# RPS10 – Small ribosomal subunit protein eS10, Oryctolagus cuniculus

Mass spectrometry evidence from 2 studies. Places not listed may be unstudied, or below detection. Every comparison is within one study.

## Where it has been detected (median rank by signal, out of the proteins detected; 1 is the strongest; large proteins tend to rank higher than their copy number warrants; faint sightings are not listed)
* liver [#400 of 1100 (1 study)]
* liver (Oryctolagus cuniculus with Rabbit haemorrhagic disease virus) [#490 of 1200 (1 study)]
* heart left ventricle [#940 of 4300 (1 study)]